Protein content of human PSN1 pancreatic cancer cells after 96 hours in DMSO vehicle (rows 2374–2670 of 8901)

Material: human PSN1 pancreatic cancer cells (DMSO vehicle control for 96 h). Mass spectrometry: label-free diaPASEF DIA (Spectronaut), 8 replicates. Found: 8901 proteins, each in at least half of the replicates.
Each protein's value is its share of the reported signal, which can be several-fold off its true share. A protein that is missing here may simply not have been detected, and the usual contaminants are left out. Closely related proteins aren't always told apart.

WNK1 (Serine/threonine-protein kinase WNK1) [Q9H4A3]: 68 ppm; PDS5B (Sister chromatid cohesion protein PDS5 homolog B) [Q9NTI5]: 68 ppm; SLC39A7 (Zinc transporter SLC39A7) [Q92504]: 68 ppm; TMEM126A (Transmembrane protein 126A) [Q9H061]: 68 ppm; RRM1 (Ribonucleoside-diphosphate reductase large subunit) [P23921]: 68 ppm; MIPEP (Mitochondrial intermediate peptidase) [Q99797]: 68 ppm; NDUFS7 (NADH dehydrogenase [ubiquinone] iron-sulfur protein 7, mitochondrial) [O75251]: 68 ppm; PTPRA (Receptor-type tyrosine-protein phosphatase alpha) [P18433]: 68 ppm; EPB41 (Protein 4.1) [P11171]: 68 ppm; SERPINB8 (Serpin B8) [P50452]: 68 ppm; DNMBP (Dynamin-binding protein) [A0A1B0GTX1]: 68 ppm; CDC23 (Cell division cycle protein 23 homolog) [Q9UJX2]: 68 ppm.
TXLNA (Alpha-taxilin) [P40222]: 68 ppm; GALNT2 (Polypeptide N-acetylgalactosaminyltransferase 2) [Q10471]: 68 ppm; SUPT6H (Transcription elongation factor SPT6) [Q7KZ85]: 68 ppm; INTS11 (Integrator complex subunit 11) [Q5TA45]: 68 ppm; PSMD9 (26S proteasome non-ATPase regulatory subunit 9) [O00233]: 68 ppm; RUSF1 (RUS family member 1) [Q96GQ5]: 68 ppm; TBC1D4 (TBC1 domain family member 4) [O60343]: 68 ppm; NOL8 (Nucleolar protein 8) [Q76FK4]: 67 ppm; LRATD2 (Protein LRATD2) [Q96KN1]: 67 ppm; NPEPL1 (Probable aminopeptidase NPEPL1) [Q8NDH3]: 67 ppm; TLE3 (Transducin-like enhancer protein 3) [Q04726]: 67 ppm; MYCBP2 (RCR-type E3 ubiquitin transferase) [A0A804HIR9]: 67 ppm.
PPL (Periplakin) [O60437]: 67 ppm; TOMM6 (Mitochondrial import receptor subunit TOM6 homolog) [Q96B49]: 67 ppm; DNPH1 (2'-deoxynucleoside 5'-phosphate N-hydrolase 1) [H0Y8X4]: 67 ppm; PTK2 (Focal adhesion kinase 1) [Q05397]: 67 ppm; WDR44 (WD repeat-containing protein 44) [Q5JSH3]: 67 ppm; TMA7 (Translation machinery-associated protein 7) [Q9Y2S6]: 67 ppm; TIMP1 (Metalloproteinase inhibitor 1) [P01033]: 67 ppm; CHMP5 (Charged multivesicular body protein 5) [Q9NZZ3]: 67 ppm; APPL1 (DCC-interacting protein 13-alpha) [Q9UKG1]: 67 ppm; CDC42BPB (non-specific serine/threonine protein kinase) [H0YLY0]: 67 ppm; NCAPG (Condensin complex subunit 3) [Q9BPX3]: 67 ppm; ARHGAP29 (Rho GTPase-activating protein 29) [Q52LW3]: 67 ppm.
CRAT (Carnitine O-acetyltransferase) [P43155]: 67 ppm; CDC42BPA (Serine/threonine-protein kinase MRCK alpha) [Q5VT25]: 67 ppm; PPIL4 (Peptidyl-prolyl cis-trans isomerase-like 4) [Q8WUA2]: 67 ppm; SHC1 (SHC-transforming protein 1) [P29353]: 67 ppm; STK39 (non-specific serine/threonine protein kinase) [A0A8V8TKT5]: 67 ppm; NFKB2 (Nuclear factor NF-kappa-B p100 subunit) [Q00653]: 67 ppm; ATP6V1E1 (V-type proton ATPase subunit E 1) [P36543]: 67 ppm; PLXNB2 (Plexin-B2) [O15031]: 67 ppm; DHRS7 (Dehydrogenase/reductase SDR family member 7) [Q9Y394]: 67 ppm; SLC30A9 (Proton-coupled zinc antiporter SLC30A9, mitochondrial) [Q6PML9]: 67 ppm; QTRT2 (Queuine tRNA-ribosyltransferase accessory subunit 2) [Q9H974]: 67 ppm; TRIT1 (tRNA dimethylallyltransferase) [Q9H3H1]: 67 ppm.
RHOT2 (Mitochondrial Rho GTPase 2) [Q8IXI1]: 66 ppm; RPP38 (Ribonuclease P protein subunit p38) [P78345]: 66 ppm; EXOC4 (Exocyst complex component 4) [Q96A65]: 66 ppm; SLC30A1 (Proton-coupled zinc antiporter SLC30A1) [Q9Y6M5]: 66 ppm; ABT1 (Activator of basal transcription 1) [Q9ULW3]: 66 ppm; CCDC59 (Thyroid transcription factor 1-associated protein 26) [Q9P031]: 66 ppm; DIABLO (Diablo IAP-binding mitochondrial protein) [Q9NR28]: 66 ppm; POGZ (Pogo transposable element with ZNF domain) [Q7Z3K3]: 66 ppm; EPS15 (Epidermal growth factor receptor substrate 15) [P42566]: 66 ppm; EMC3 (ER membrane protein complex subunit 3) [Q9P0I2]: 66 ppm; WAPL (Wings apart-like protein homolog) [Q7Z5K2]: 66 ppm; TRMT1L (tRNA (guanine(27)-N(2))-dimethyltransferase) [Q7Z2T5]: 66 ppm.
AK5 (Adenylate kinase isoenzyme 5) [Q9Y6K8]: 66 ppm; PACSIN3 (Protein kinase C and casein kinase substrate in neurons protein 3) [Q9UKS6]: 66 ppm; ARPC5 (Actin-related protein 2/3 complex subunit 5) [O15511]: 66 ppm; MBLAC2 (Acyl-coenzyme A thioesterase MBLAC2) [Q68D91]: 66 ppm; AFG2A (ATPase family gene 2 protein homolog A) [Q8NB90]: 66 ppm; COMMD5 (COMM domain-containing protein 5) [Q9GZQ3]: 66 ppm; OSTF1 (Osteoclast-stimulating factor 1) [Q92882]: 66 ppm; FTSJ1 (tRNA (cytidine(32)/guanosine(34)-2'-O)-methyltransferase) [Q9UET6]: 66 ppm; CCDC9 (Coiled-coil domain-containing protein 9) [Q9Y3X0]: 66 ppm; DNAH17 (Dynein axonemal heavy chain 17) [Q9UFH2]: 66 ppm; MRPL53 (Large ribosomal subunit protein mL53) [Q96EL3]: 66 ppm; PITPNM1 (Membrane-associated phosphatidylinositol transfer protein 1) [O00562]: 66 ppm.
PHKB (Phosphorylase b kinase regulatory subunit beta) [Q93100]: 66 ppm; SLC12A2 (Solute carrier family 12 member 2) [P55011]: 66 ppm; PALS2 (Protein PALS2) [Q9NZW5]: 66 ppm; TEX264 (Testis-expressed protein 264) [Q9Y6I9]: 66 ppm; GORASP2 (Golgi reassembly-stacking protein 2) [Q9H8Y8]: 66 ppm; MCMBP (Mini-chromosome maintenance complex-binding protein) [Q9BTE3]: 66 ppm; UTRN (Utrophin) [P46939]: 66 ppm; PPP6R3 (Serine/threonine-protein phosphatase 6 regulatory subunit 3) [Q5H9R7]: 66 ppm; MAP3K20 (Mitogen-activated protein kinase kinase kinase 20) [Q9NYL2]: 66 ppm; SBF1 (Myotubularin-related protein 5) [O95248]: 66 ppm; UBFD1 (Ubiquitin domain-containing protein UBFD1) [O14562]: 65 ppm; EFL1 (Elongation factor-like GTPase 1) [Q7Z2Z2]: 65 ppm.
FLOT2 (Flotillin-2) [Q14254]: 65 ppm; LRWD1 (Leucine-rich repeat and WD repeat-containing protein 1) [Q9UFC0]: 65 ppm; PIGL (N-acetylglucosaminyl-phosphatidylinositol de-N-acetylase) [Q9Y2B2]: 65 ppm; ISY1 (Pre-mRNA-splicing factor ISY1 homolog) [Q9ULR0]: 65 ppm; VPS16 (Vacuolar protein sorting-associated protein 16 homolog) [Q9H269]: 65 ppm; RETREG3 (Reticulophagy regulator 3) [Q86VR2]: 65 ppm; ZC3H14 (Zinc finger CCCH domain-containing protein 14) [Q6PJT7]: 65 ppm; SEC11A (Signal peptidase complex catalytic subunit SEC11A) [P67812]: 65 ppm; G3BP2 (Ras GTPase-activating protein-binding protein 2) [Q9UN86]: 65 ppm; ISG15 (Ubiquitin-like protein ISG15) [P05161]: 65 ppm; SNAP23 (Synaptosomal-associated protein 23) [O00161]: 65 ppm; BRD4 (Bromodomain-containing protein 4) [O60885]: 65 ppm.
UBQLN1 (Ubiquilin-1) [Q9UMX0]: 65 ppm; MTOR (Serine/threonine-protein kinase mTOR) [P42345]: 65 ppm; SMPD4 (Sphingomyelin phosphodiesterase 4) [A0A7P0TB24]: 65 ppm; ARFIP2 (Arfaptin-2) [P53365]: 65 ppm; SOAT1 (Sterol O-acyltransferase 1) [P35610]: 65 ppm; COPS5 (COP9 signalosome complex subunit 5) [Q92905]: 65 ppm; SMC6 (Structural maintenance of chromosomes protein 6) [Q96SB8]: 65 ppm; ATXN10 (Ataxin-10) [Q9UBB4]: 65 ppm; RBM4B (RNA-binding protein 4B) [Q9BQ04]: 65 ppm; PRSS2 (Trypsin-2) [P07478]: 65 ppm; MT-ATP8 (ATP synthase F(0) complex subunit 8) [P03928]: 65 ppm; MRPL14 (Large ribosomal subunit protein uL14m) [Q6P1L8]: 65 ppm.
BDH1 (D-beta-hydroxybutyrate dehydrogenase, mitochondrial) [Q02338]: 65 ppm; THG1L (Probable tRNA(His) guanylyltransferase) [Q9NWX6]: 65 ppm; MTIF2 (Translation initiation factor IF-2, mitochondrial) [P46199]: 65 ppm; DNAJC8 (DnaJ homolog subfamily C member 8) [O75937]: 64 ppm; GPX8 (Probable glutathione peroxidase 8) [Q8TED1]: 64 ppm; STRN (Striatin) [O43815]: 64 ppm; UNC45A (Protein unc-45 homolog A) [Q9H3U1]: 64 ppm; GNB1L (Guanine nucleotide-binding protein subunit beta-like protein 1) [Q9BYB4]: 64 ppm; CD58 (Lymphocyte function-associated antigen 3) [P19256]: 64 ppm; TARS2 (Threonine--tRNA ligase, mitochondrial) [Q9BW92]: 64 ppm; AHNAK2 (Protein AHNAK2) [Q8IVF2]: 64 ppm; SLC25A19 (Mitochondrial thiamine pyrophosphate carrier) [Q9HC21]: 64 ppm.
BCKDHA (2-oxoisovalerate dehydrogenase subunit alpha, mitochondrial) [P12694]: 64 ppm; SEC24D (Protein transport protein Sec24D) [O94855]: 64 ppm; PPFIBP1 (Liprin-beta-1) [Q86W92]: 64 ppm; NDUFAF7 (Protein arginine methyltransferase NDUFAF7, mitochondrial) [Q7L592]: 64 ppm; NUTF2 (Nuclear transport factor 2) [P61970]: 64 ppm; TBL1X (F-box-like/WD repeat-containing protein TBL1X) [O60907]: 64 ppm; RPL37 (Large ribosomal subunit protein eL37) [P61927]: 64 ppm; CLDN3 (Claudin-3) [O15551]: 64 ppm; FDXR (NADPH:adrenodoxin oxidoreductase, mitochondrial) [P22570]: 63 ppm; RHEB (GTP-binding protein Rheb) [Q15382]: 63 ppm; BLVRB (Flavin reductase (NADPH)) [P30043]: 63 ppm; RPUSD2 (Pseudouridylate synthase RPUSD2) [Q8IZ73]: 63 ppm.
LIMA1 (LIM domain and actin-binding protein 1) [Q9UHB6]: 63 ppm; SLC38A1 (Sodium-coupled neutral amino acid symporter 1) [Q9H2H9]: 63 ppm; TAPBP (Tapasin) [O15533]: 63 ppm; GNG2 (Guanine nucleotide-binding protein G(I)/G(S)/G(O) subunit gamma-2) [P59768]: 63 ppm; PDK3 ([Pyruvate dehydrogenase (acetyl-transferring)] kinase isozyme 3, mitochondrial) [Q15120]: 63 ppm; PSMB7 (Proteasome subunit beta type-7) [Q99436]: 63 ppm; NEMF (Ribosome quality control complex subunit NEMF) [O60524]: 63 ppm; MRGBP (MRG/MORF4L-binding protein) [Q9NV56]: 63 ppm; ERCC2 (General transcription and DNA repair factor IIH helicase subunit XPD) [P18074]: 63 ppm; NME7 (Nucleoside diphosphate kinase homolog 7) [Q9Y5B8]: 63 ppm; SNX12 (Sorting nexin-12) [Q9UMY4]: 63 ppm; IGF2R (Cation-independent mannose-6-phosphate receptor) [P11717]: 63 ppm.
FCF1 (rRNA-processing protein FCF1 homolog) [Q9Y324]: 63 ppm; ZCCHC8 (Zinc finger CCHC domain-containing protein 8) [Q6NZY4]: 63 ppm; SZRD1 (SUZ RNA-binding domain-containing) [Q7Z422]: 63 ppm; CHAMP1 (Chromosome alignment-maintaining phosphoprotein 1) [Q96JM3]: 63 ppm; EPS8L2 (Epidermal growth factor receptor kinase substrate 8-like protein 2) [Q9H6S3]: 63 ppm; CSNK1A1 (Casein kinase I isoform alpha) [P48729]: 63 ppm; PCMT1 (Protein-L-isoaspartate(D-aspartate) O-methyltransferase) [P22061]: 63 ppm; ATM (Serine-protein kinase ATM) [Q13315]: 63 ppm; HIGD2A (HIG1 domain family member 2A, mitochondrial) [Q9BW72]: 63 ppm; MPC1 (Mitochondrial pyruvate carrier 1) [Q9Y5U8]: 63 ppm; DDX51 (ATP-dependent RNA helicase DDX51) [Q8N8A6]: 63 ppm; PARP4 (Protein mono-ADP-ribosyltransferase PARP4) [Q9UKK3]: 63 ppm.
MRPL34 (Large ribosomal subunit protein bL34m) [Q9BQ48]: 63 ppm; APOO (MICOS complex subunit MIC26) [Q9BUR5]: 62 ppm; NXN (Nucleoredoxin) [Q6DKJ4]: 62 ppm; DNM1 (Dynamin-1) [Q05193]: 62 ppm; UTP3 (Something about silencing protein 10) [Q9NQZ2]: 62 ppm; MRPL40 (Large ribosomal subunit protein mL40) [Q9NQ50]: 62 ppm; ARHGAP17 (Rho GTPase-activating protein 17) [Q68EM7]: 62 ppm; PTPN12 (Tyrosine-protein phosphatase non-receptor type 12) [Q05209]: 62 ppm; COQ8A (Atypical kinase COQ8A, mitochondrial) [Q8NI60]: 62 ppm; ATXN2 (Ataxin 2) [A0A2R8Y5A6]: 62 ppm; WDR26 (WD repeat domain 26) [A0A499FIZ0]: 62 ppm; TTC38 (Tetratricopeptide repeat protein 38) [Q5R3I4]: 62 ppm.
TUT7 (Terminal uridylyltransferase 7) [Q5VYS8]: 62 ppm; STUB1 (E3 ubiquitin-protein ligase CHIP) [Q9UNE7]: 62 ppm; POLR1E (DNA-directed RNA polymerase I subunit RPA49) [Q9GZS1]: 62 ppm; BAG5 (BAG family molecular chaperone regulator 5) [Q9UL15]: 62 ppm; STAT3 (Signal transducer and activator of transcription) [A0A7I2V395]: 62 ppm; MKI67 (Proliferation marker protein Ki-67) [P46013]: 62 ppm; HSPE1-MOB4 (10 kDa heat shock protein, mitochondrial) [S4R3N1]: 62 ppm; NUP50 (Nuclear pore complex protein Nup50) [Q9UKX7]: 62 ppm; TRMT11 (tRNA (guanine(10)-N(2))-methyltransferase TRMT11) [Q7Z4G4]: 62 ppm; ALG11 (GDP-Man:Man(3)GlcNAc(2)-PP-Dol alpha-1,2-mannosyltransferase) [Q2TAA5]: 62 ppm; GCSH (Glycine cleavage system H protein, mitochondrial) [P23434]: 62 ppm; OAS3 (2'-5'-oligoadenylate synthase 3) [Q9Y6K5]: 62 ppm.
UBE2Q1 (Ubiquitin-conjugating enzyme E2 Q1) [Q7Z7E8]: 62 ppm; STAG2 (Cohesin subunit SA-2) [Q8N3U4]: 62 ppm; IRF2BPL (Probable E3 ubiquitin-protein ligase IRF2BPL) [Q9H1B7]: 62 ppm; LAMB1 (Laminin subunit beta-1) [P07942]: 62 ppm; A0A1W2PRB8 (Cofactor required for Sp1 transcriptional activation subunit 6): 62 ppm; PCID2 (PCI domain-containing protein 2) [Q5JVF3]: 61 ppm; GRSF1 (G-rich sequence factor 1) [Q12849]: 61 ppm; PNKP (Bifunctional polynucleotide phosphatase/kinase) [Q96T60]: 61 ppm; TGOLN2 (Trans-Golgi network integral membrane protein 2) [O43493]: 61 ppm; SIN3A (Paired amphipathic helix protein Sin3a) [Q96ST3]: 61 ppm; PTBP2 (Polypyrimidine tract-binding protein 2) [Q9UKA9]: 61 ppm; GNS (N-acetylglucosamine-6-sulfatase) [P15586]: 61 ppm.
SURF2 (Surfeit locus protein 2) [Q15527]: 61 ppm; RBM12B (RNA-binding protein 12B) [Q8IXT5]: 61 ppm; HEXB (Beta-hexosaminidase subunit beta) [P07686]: 61 ppm; CTR9 (RNA polymerase-associated protein CTR9 homolog) [Q6PD62]: 61 ppm; GALNT3 (Polypeptide N-acetylgalactosaminyltransferase 3) [Q14435]: 61 ppm; CD151 (CD151 antigen) [P48509]: 61 ppm; ACSL1 (Long-chain-fatty-acid--CoA ligase 1) [P33121]: 61 ppm; YKT6 (Synaptobrevin homolog YKT6) [O15498]: 61 ppm; TRIP6 (Thyroid receptor-interacting protein 6) [Q15654]: 61 ppm; MYO1E (Unconventional myosin-Ie) [Q12965]: 61 ppm; SNX18 (Sorting nexin-18) [Q96RF0]: 61 ppm; SRBD1 (S1 RNA-binding domain-containing protein 1) [Q8N5C6]: 61 ppm.
EARS2 (Nondiscriminating glutamyl-tRNA synthetase EARS2, mitochondrial) [Q5JPH6]: 61 ppm; MT-ND2 (NADH-ubiquinone oxidoreductase chain 2) [P03891]: 61 ppm; POLG2 (DNA polymerase subunit gamma-2) [Q9UHN1]: 61 ppm; PHIP (PH-interacting protein) [Q8WWQ0]: 61 ppm; THOC5 (THO complex subunit 5) [Q13769]: 61 ppm; SLC4A11 (Solute carrier family 4 member 11) [Q8NBS3]: 61 ppm; MOCS3 (Adenylyltransferase and sulfurtransferase MOCS3) [O95396]: 61 ppm; VKORC1 (Vitamin K epoxide reductase complex subunit 1) [Q9BQB6]: 61 ppm; RGS10 (Regulator of G-protein signaling 10) [O43665]: 61 ppm; ERGIC1 (Endoplasmic reticulum-Golgi intermediate compartment protein 1) [Q969X5]: 60 ppm; MRPS26 (Small ribosomal subunit protein mS26) [Q9BYN8]: 60 ppm; PTGR2 (Prostaglandin reductase 2) [Q8N8N7]: 60 ppm.
THADA (tRNA (32-2'-O)-methyltransferase regulator THADA) [Q6YHU6]: 60 ppm; HARS2 (Histidine--tRNA ligase, mitochondrial) [P49590]: 60 ppm; PRKACA (cAMP-dependent protein kinase catalytic subunit alpha) [P17612]: 60 ppm; HPS6 (BLOC-2 complex member HPS6) [Q86YV9]: 60 ppm; RIC8A (Chaperone Ric-8A) [Q9NPQ8]: 60 ppm; PAK1IP1 (p21-activated protein kinase-interacting protein 1) [Q9NWT1]: 60 ppm; PAF1 (RNA polymerase II-associated factor 1 homolog) [Q8N7H5]: 60 ppm; SEC24B (Protein transport protein Sec24B) [O95487]: 60 ppm; NUP37 (Nucleoporin Nup37) [Q8NFH4]: 60 ppm; GOLGB1 (Golgin subfamily B member 1) [Q14789]: 60 ppm; ITCH (E3 ubiquitin-protein ligase Itchy homolog) [Q96J02]: 60 ppm; DDX55 (ATP-dependent RNA helicase DDX55) [Q8NHQ9]: 60 ppm.
FLOT1 (Flotillin-1) [O75955]: 60 ppm; YME1L1 (ATP-dependent zinc metalloprotease YME1L1) [Q96TA2]: 60 ppm; PDZD8 (PDZ domain-containing protein 8) [Q8NEN9]: 60 ppm; COPS6 (COP9 signalosome complex subunit 6) [Q7L5N1]: 60 ppm; BCAT2 (Branched-chain-amino-acid aminotransferase, mitochondrial) [O15382]: 60 ppm; HECTD1 (E3 ubiquitin-protein ligase) [A0A8I5QJU2]: 60 ppm; LIN7C (Protein lin-7 homolog C) [Q9NUP9]: 60 ppm; DOCK5 (Dedicator of cytokinesis protein 5) [Q9H7D0]: 60 ppm; TNNC1 (Troponin C, slow skeletal and cardiac muscles) [P63316]: 60 ppm; INPP1 (Inositol polyphosphate 1-phosphatase) [P49441]: 60 ppm; ZNF428 (Zinc finger protein 428) [Q96B54]: 60 ppm; MRPL4 (Large ribosomal subunit protein uL4m) [Q9BYD3]: 60 ppm.
POP4 (Ribonuclease P protein subunit p29) [O95707]: 60 ppm; CDKN2AIP (CDKN2A-interacting protein) [Q9NXV6]: 60 ppm; UBE4A (Ubiquitin conjugation factor E4 A) [Q14139]: 60 ppm; TATDN1 (Deoxyribonuclease TATDN1) [Q6P1N9]: 60 ppm; PPWD1 (Peptidylprolyl isomerase domain and WD repeat-containing protein 1) [Q96BP3]: 60 ppm; DHX16 (Pre-mRNA-splicing factor ATP-dependent RNA helicase DHX16) [O60231]: 60 ppm; SERPINB9 (Serpin B9) [P50453]: 60 ppm; MYH7 (Myosin-7) [P12883]: 60 ppm; DPAGT1 (UDP-N-acetylglucosamine--dolichyl-phosphate N-acetylglucosaminephosphotransferase) [Q9H3H5]: 60 ppm; INTS1 (Integrator complex subunit 1) [Q8N201]: 60 ppm; KYAT3 (Kynurenine--oxoglutarate transaminase 3) [Q6YP21]: 60 ppm; RBCK1 (RanBP-type and C3HC4-type zinc finger-containing protein 1) [Q9BYM8]: 60 ppm.
LDAH (Lipid droplet-associated hydrolase) [B5MDU6]: 60 ppm; NIPSNAP1 (Protein NipSnap homolog 1) [Q9BPW8]: 60 ppm; PKP3 (Plakophilin-3) [Q9Y446]: 60 ppm; CERS2 (Ceramide synthase 2) [Q96G23]: 60 ppm; NUP35 (Nucleoporin NUP35) [Q8NFH5]: 59 ppm; ZNF512 (Zinc finger protein 512) [Q96ME7]: 59 ppm; GATD3 (Glutamine amidotransferase-like class 1 domain-containing protein 3, mitochondrial) [P0DPI2]: 59 ppm; CWF19L1 (CWF19-like protein 1) [Q69YN2]: 59 ppm; PTPN23 (Tyrosine-protein phosphatase non-receptor type 23) [Q9H3S7]: 59 ppm; PAXBP1 (PAX3- and PAX7-binding protein 1) [Q9Y5B6]: 59 ppm; DUSP12 (Dual specificity protein phosphatase 12) [Q9UNI6]: 59 ppm; DNASE2 (Deoxyribonuclease-2-alpha) [O00115]: 59 ppm.
NF1 (Neurofibromin) [P21359]: 59 ppm; GTF2B (Transcription initiation factor IIB) [Q00403]: 59 ppm; ATP6V1C1 (V-type proton ATPase subunit C 1) [P21283]: 59 ppm; WDR6 (tRNA (34-2'-O)-methyltransferase regulator WDR6) [Q9NNW5]: 59 ppm; HCCS (Holocytochrome c-type synthase) [P53701]: 59 ppm; UBA5 (Ubiquitin-like modifier-activating enzyme 5) [A0A804HJ86]: 59 ppm; CZIB (CXXC motif containing zinc binding protein) [Q9NWV4]: 59 ppm; MAP2K3 (Dual specificity mitogen-activated protein kinase kinase 3) [P46734]: 59 ppm; ALKBH5 (RNA demethylase ALKBH5) [Q6P6C2]: 59 ppm; PRKAG1 (5'-AMP-activated protein kinase subunit gamma-1) [P54619]: 59 ppm; GSTM3 (Glutathione S-transferase Mu 3) [P21266]: 59 ppm; ZCCHC3 (Zinc finger CCHC domain-containing protein 3) [Q9NUD5]: 59 ppm.
AGO1 (Protein argonaute-1) [Q9UL18]: 59 ppm; AASS (Alpha-aminoadipic semialdehyde synthase, mitochondrial) [Q9UDR5]: 59 ppm; MIA2 (Melanoma inhibitory activity protein 2) [Q96PC5]: 59 ppm; GMPPB (Mannose-1-phosphate guanylyltransferase catalytic subunit beta) [Q9Y5P6]: 59 ppm; CCNYL1 (Cyclin-Y-like protein 1) [Q8N7R7]: 59 ppm; IWS1 (Protein IWS1 homolog) [Q96ST2]: 59 ppm; APIP (Methylthioribulose-1-phosphate dehydratase) [Q96GX9]: 59 ppm; FMR1 (Fragile X messenger ribonucleoprotein 1) [Q06787]: 59 ppm; CHD2 (Chromodomain-helicase-DNA-binding protein 2) [O14647]: 59 ppm; RUFY2 (RUN and FYVE domain-containing protein 2) [Q8WXA3]: 59 ppm; ZNF598 (E3 ubiquitin-protein ligase ZNF598) [Q86UK7]: 59 ppm; TELO2 (Telomere length regulation protein TEL2 homolog) [Q9Y4R8]: 59 ppm.
EEFSEC (Selenocysteine-specific elongation factor) [P57772]: 59 ppm; UXT (Protein UXT) [Q9UBK9]: 59 ppm; CSNK2A2 (Casein kinase II subunit alpha') [P19784]: 59 ppm; DPY30 (Protein dpy-30 homolog) [Q9C005]: 59 ppm; REXO2 (Oligoribonuclease, mitochondrial) [Q9Y3B8]: 59 ppm; ACY1 (Aminoacylase-1) [Q03154]: 59 ppm; GATAD2B (Transcriptional repressor p66-beta) [Q8WXI9]: 59 ppm; NRAS (GTPase NRas) [P01111]: 59 ppm; RBBP5 (Retinoblastoma-binding protein 5) [Q15291]: 58 ppm.